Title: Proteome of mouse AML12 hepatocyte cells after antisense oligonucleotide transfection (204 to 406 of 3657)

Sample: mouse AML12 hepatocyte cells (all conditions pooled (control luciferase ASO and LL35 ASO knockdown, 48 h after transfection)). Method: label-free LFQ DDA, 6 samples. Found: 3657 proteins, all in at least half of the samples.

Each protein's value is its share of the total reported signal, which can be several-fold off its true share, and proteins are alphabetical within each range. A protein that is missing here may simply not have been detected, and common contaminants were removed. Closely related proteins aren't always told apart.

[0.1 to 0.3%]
T-complex protein 1 subunit gamma (Cct3); Glycine--tRNA ligase (Gars1); Non-POU domain-containing octamer-binding protein (Nono).

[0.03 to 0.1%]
Long-chain specific acyl-CoA dehydrogenase, mitochondrial (Acadl); Aconitate hydratase, mitochondrial (Aco2); Cytosolic acyl coenzyme A thioester hydrolase (Acot7); Alpha-actinin-4 (Actn4); Actin-related protein 3 (Actr3); Adenylosuccinate synthetase isozyme 2 (Adss2); ATPase family gene 2 protein homolog A (Afg2a); Adenosylhomocysteinase (Ahcy); Ahnak2; Aldehyde dehydrogenase, mitochondrial (Aldh2); Acidic leucine-rich nuclear phosphoprotein 32 family member A (Anp32a).
Acidic leucine-rich nuclear phosphoprotein 32 family member B (Anp32b); Annexin A11 (Anxa11); Annexin A8 (Anxa8); ADP-ribosylation factor 1 (Arf1/Arf3/Arf2); Armadillo repeat-containing protein 6 (Armc6); Actin-related protein 2/3 complex subunit 1B (Arpc1b); Actin-related protein 2/3 complex subunit 5 (Arpc5); Bifunctional purine biosynthesis protein ATIC (Atic); Copper transport protein ATOX1 (Atox1); ATP synthase F(1) complex subunit gamma, mitochondrial (Atp5f1c); ATP synthase peripheral stalk subunit d, mitochondrial (Atp5pd).
V-type proton ATPase catalytic subunit A (Atp6v1a); Complement component 1 Q subcomponent-binding protein, mitochondrial (C1qbp); Calnexin (Canx); Calpain small subunit 1 (Capns1); Caprin-1 (Caprin1); Catalase (Cat); Chromobox protein homolog 3 (Cbx3); T-complex protein 1 subunit delta (Cct4); T-complex protein 1 subunit epsilon (Cct5); T-complex protein 1 subunit zeta (Cct6a); T-complex protein 1 subunit eta (Cct7).
Cell division control protein 42 homolog (Cdc42); Clathrin heavy chain 1 (Cltc); CCHC-type zinc finger nucleic acid binding protein (Cnbp); Cytosolic non-specific dipeptidase (Cndp2); Cytochrome c oxidase subunit 2 (COX2); Cytochrome c oxidase subunit 5A, mitochondrial (Cox5a); Cytochrome c oxidase subunit 6B1 (Cox6b1); Catenin alpha-1 (Ctnna1); Cathepsin D (Ctsd); Src substrate cortactin (Cttn); Cytochrome b5 type B (Cyb5b).
Cytochrome c, somatic (Cycs); Aspartate--tRNA ligase, cytoplasmic (Dars1); Nucleolar RNA helicase 2 (Ddx21); Spliceosome RNA helicase Ddx39b (Ddx39b); ATP-dependent RNA helicase DDX3X (Ddx3x/D1Pas1); ATP-dependent RNA helicase A (Dhx9); Dihydrolipoyllysine-residue acetyltransferase component of pyruvate dehydrogenase complex, mitochondrial (Dlat); Dipeptidyl peptidase 3 (Dpp3); Dihydropyrimidinase-related protein 2 (Dpysl2); 3-beta-hydroxysteroid-Delta(8),Delta(7)-isomerase (Ebp); Enoyl-CoA hydratase, mitochondrial (Echs1).
EH domain-containing protein 4 (Ehd4); Eukaryotic translation initiation factor 1 (Eif1); Eukaryotic translation initiation factor 2 subunit 1 (Eif2s1); Eukaryotic translation initiation factor 3 subunit D (Eif3d); Eukaryotic translation initiation factor 4B (Eif4b); Eukaryotic translation initiation factor 4E (Eif4e); Bifunctional glutamate/proline--tRNA ligase (Eprs1); Enhancer of rudimentary homolog (Erh); S-formylglutathione hydrolase (Esd); Fatty acid synthase (Fasn); rRNA 2'-O-methyltransferase fibrillarin (Fbl).
Farnesyl pyrophosphate synthase (Fdps); Peptidyl-prolyl cis-trans isomerase FKBP1A (Fkbp1a); Peptidyl-prolyl cis-trans isomerase FKBP2 (Fkbp2); Filamin-B (Flnb); Ferritin light chain 1 (Ftl1); RNA-binding protein FUS (Fus); Ras GTPase-activating protein-binding protein 1 (G3bp1); Rab GDP dissociation inhibitor beta (Gdi2); Lactoylglutathione lyase (Glo1); Glutamate dehydrogenase 1, mitochondrial (Glud1); Aspartate aminotransferase, cytoplasmic (Got1).
Aspartate aminotransferase, mitochondrial (Got2); Glycerol-3-phosphate dehydrogenase [NAD(+)], cytoplasmic (Gpd1); Glycerol-3-phosphate dehydrogenase, mitochondrial (Gpd2); Glutathione reductase, mitochondrial (Gsr); Glutathione S-transferase A3 (Gsta3); Histone H1.0 (H1-0); Heterogeneous nuclear ribonucleoprotein A1 (Hnrnpa1); Heterogeneous nuclear ribonucleoproteins C1/C2 (Hnrnpc); Heterogeneous nuclear ribonucleoprotein M (Hnrnpm); Hypoxanthine-guanine phosphoribosyltransferase (Hprt1); Heat shock 70 kDa protein 4 (Hspa4).
Hypoxia up-regulated protein 1 (Hyou1); Isocitrate dehydrogenase [NADP], mitochondrial (Idh2); MICOS complex subunit Mic60 (Immt); Importin-7 (Ipo7); Ras GTPase-activating-like protein IQGAP1 (Iqgap1); Immunity-related GTPase family M protein 1 (Irgm1); Far upstream element-binding protein 2 (Khsrp); Lamin-B1 (Lmnb1); Mesencephalic astrocyte-derived neurotrophic factor (Manf); Amine oxidase [flavin-containing] A (Maoa); Matrin-3 (Matr3).
Malate dehydrogenase, cytoplasmic (Mdh1); NADP-dependent malic enzyme (Me1); Large ribosomal subunit protein uL13m (Mrpl13); Myotrophin (Mtpn); Major vault protein (Mvp); Myb-binding protein 1A (Mybbp1a); Myosin, light chain 12A, regulatory, non-sarcomeric (Myl12a); Unconventional myosin-XVIIIa (Myo18a); Nucleosome assembly protein 1-like 1 (Nap1l1); Asparagine--tRNA ligase, cytoplasmic (Nars1); Cytochrome c oxidase subunit NDUFA4 (Ndufa4).
Nucleolar protein 58 (Nop58); Nuclear migration protein nudC (Nudc); Nuclear mitotic apparatus protein 1 (Numa1); Protein disulfide-isomerase A4 (Pdia4); Protein disulfide-isomerase A6 (Pdia6); Astrocytic phosphoprotein PEA-15 (Pea15); 6-phosphogluconate dehydrogenase, decarboxylating (Pgd); Membrane-associated progesterone receptor component 1 (Pgrmc1); Prohibitin 1 (Phb1); Inorganic pyrophosphatase (Ppa1); Peptidyl-prolyl cis-trans isomerase B (Ppib).
Serine/threonine-protein phosphatase PP1-alpha catalytic subunit (Ppp1ca); Serine/threonine-protein phosphatase 2A 65 kDa regulatory subunit A alpha isoform (Ppp2r1a); Thioredoxin-dependent peroxide reductase, mitochondrial (Prdx3); Pre-mRNA-processing factor 19 (Prpf19); Proteasome subunit alpha type-5 (Psma5); Proteasome subunit alpha type-7 (Psma7); 26S proteasome regulatory subunit 6B (Psmc4); 26S proteasome non-ATPase regulatory subunit 2 (Psmd2); Polypyrimidine tract-binding protein 1 (Ptbp1); Prostaglandin E synthase 3 (Ptges3); Ras-related protein Rab-1B (Rab1b).
Ras-related protein Rab-7a (Rab7a); Ras-related C3 botulinum toxin substrate 1 (Rac1/Rac2/Rac3); Small ribosomal subunit protein RACK1 (Rack1); Protein RCC2 (Rcc2); Replication factor C subunit 1 (Rfc1); Transforming protein RhoA (Rhoa); 2-iminobutanoate/2-iminopropanoate deaminase (Rida); Ribonuclease inhibitor (Rnh1); Large ribosomal subunit protein eL15 (Rpl15); Large ribosomal subunit protein eL19 (Rpl19); Large ribosomal subunit protein eL21 (Rpl21).
Large ribosomal subunit protein eL22 (Rpl22); Ribosomal protein eL22-like 1 (Rpl22l1); Large ribosomal subunit protein eL27 (Rpl27); Large ribosomal subunit protein eL29 (Rpl29); Large ribosomal subunit protein eL30 (Rpl30); Large ribosomal subunit protein eL34 (Rpl34); Large ribosomal subunit protein uL29 (Rpl35); Large ribosomal subunit protein eL36 (Rpl36); Large ribosomal subunit protein eL8 (Rpl7a); Large ribosomal subunit protein uL6 (Rpl9); Small ribosomal subunit protein eS10 (Rps10).
Small ribosomal subunit protein uS17 (Rps11); Small ribosomal subunit protein uS11 (Rps14); Small ribosomal subunit protein uS9 (Rps16); Small ribosomal subunit protein eS27 (Rps27); Small ribosomal subunit protein eS7 (Rps7); Reticulon-4 (Rtn4); Protein S100-A10 (S100a10); Protein S100-A11 (S100a11); Protein S100-A6 (S100a6); Septin-2 (Septin2); Serpin H1 (Serpinh1).
Serine hydroxymethyltransferase, mitochondrial (Shmt2); ADP/ATP translocase 1 (Slc25a4); Small nuclear ribonucleoprotein Sm D3 (Snrpd3); NHP2-like protein 1 (Snu13); Spectrin alpha chain, non-erythrocytic 1 (Sptan1); Serine/arginine-rich splicing factor 2 (Srsf2); Serine/arginine-rich splicing factor 6 (Srsf6); Hsc70-interacting protein (St13); Small ubiquitin-related modifier 2 (Sumo2/Sumo3); Heterogeneous nuclear ribonucleoprotein Q (Syncrip); TAR DNA-binding protein 43 (Tardbp).
T-complex protein 1 subunit alpha (Tcp1); Protein-glutamine gamma-glutamyltransferase 2 (Tgm2); Mitochondrial import inner membrane translocase subunit Tim13 (Timm13); Talin-1 (Tln1); Lamina-associated polypeptide 2, isoforms alpha/zeta (Tmpo); Tropomyosin 1, alpha (Tpm1); Transcription intermediary factor 1-beta (Trim28); Tubulin alpha-4A chain (Tuba4a); Tubulin beta-2B chain (Tubb2b); Tubulin beta-6 chain (Tubb6); Thioredoxin-like protein 1 (Txnl1).
Ubiquitin-conjugating enzyme E2 L3 (Ube2l3); UDP-glucose 6-dehydrogenase (Ugdh); Cytochrome b-c1 complex subunit 1, mitochondrial (Uqcrc1); Cytochrome b-c1 complex subunit 2, mitochondrial (Uqcrc2); Vesicle-associated membrane protein-associated protein A (Vapa); Valine--tRNA ligase (Vars1); Transitional endoplasmic reticulum ATPase (Vcp); Non-selective voltage-gated ion channel VDAC2 (Vdac2); Non-selective voltage-gated ion channel VDAC3 (Vdac3); Vacuolar protein sorting-associated protein 29 (Vps29); 14-3-3 protein beta/alpha (Ywhab).
14-3-3 protein gamma (Ywhag); 14-3-3 protein eta (Ywhah).